**Eukaryotic translation initiation factor 3 subunit B (eIF3-S9) in Anopheles gambiae**

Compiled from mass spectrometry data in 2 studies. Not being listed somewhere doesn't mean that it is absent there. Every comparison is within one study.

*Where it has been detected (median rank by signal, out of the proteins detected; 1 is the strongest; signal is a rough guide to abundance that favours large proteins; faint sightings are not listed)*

* salivary gland | rank 610 of 2600 (1 study)
* salivary gland (Anopheles gambiae with Plasmodium berghei) | rank 660 of 3000 (1 study)
* Ag55 cells (Anopheles gambiae with Autographa californica multiple nucleopolyhedrovirus) | rank 540 of 1300 (1 study)